Title: PC 29:1

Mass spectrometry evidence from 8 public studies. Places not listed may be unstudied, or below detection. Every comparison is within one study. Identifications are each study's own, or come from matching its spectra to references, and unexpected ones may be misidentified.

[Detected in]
  22Rv1 cells (Homo sapiens) [1 study]
  A375 cells (Homo sapiens) [1 study]
  MIA PaCa-2 cells (Homo sapiens) [1 study]
  frontal cortex (Homo sapiens) [1 study]
  blood (Homo sapiens) [1 study]
  skeletal muscle (Mus musculus) [1 study]
  kidney (Mus musculus) [1 study]
  lung (Mus musculus) [1 study]

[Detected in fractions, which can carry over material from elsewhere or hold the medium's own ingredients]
  frontal cortex, extracellular vesicles (Homo sapiens) [1 study]

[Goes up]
  plasma of female mice with experimental autoimmune encephalomyelitis | lauric acid-rich diet vs normal chow, both with vehicle | 27× (n=9)